**Pseudomonas aeruginosa Probable medium-chain acyl-CoA ligase (PA3924)**

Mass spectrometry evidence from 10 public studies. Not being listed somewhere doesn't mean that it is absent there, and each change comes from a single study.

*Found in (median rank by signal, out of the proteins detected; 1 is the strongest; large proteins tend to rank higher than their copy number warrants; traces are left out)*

* cultured cells  rank 900 of 3100 (8 studies, middle half 560 to 1400)
* cultured cells (Pseudomonas aeruginosa with Pseudomonas phage WCHPA-P1)  rank 1100 of 3400 (1 study)
* cultured cells (Pseudomonas aeruginosa with Pseudomonas phage phiKZ)  rank 1600 of 3000 (2 studies, 1300 to 1800)

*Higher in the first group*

* hydrogen peroxide (2 h) vs untreated 2 h control — Pseudomonas aeruginosa clinical isolate LESlike1 grown in cation-adjusted Mueller-Hinton broth — 3.1x (n=4)

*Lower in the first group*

* aztreonam (4 h) vs untreated 4 h control — Pseudomonas aeruginosa clinical isolate LESB58 grown in cation-adjusted Mueller-Hinton broth — 2.9x (n=4)
* piperacillin (4 h) vs untreated 4 h control — Pseudomonas aeruginosa clinical isolate LESB58 grown in cation-adjusted Mueller-Hinton broth — 2.7x (n=4)
* oxaborole-resistant mutant 10 vs wild type — Pseudomonas aeruginosa cultured in LB medium to early stationary phase — 2x (n=4)
* oxaborole-resistant mutant 11 vs wild type — Pseudomonas aeruginosa cultured in LB medium to early stationary phase — 2.2x (n=4)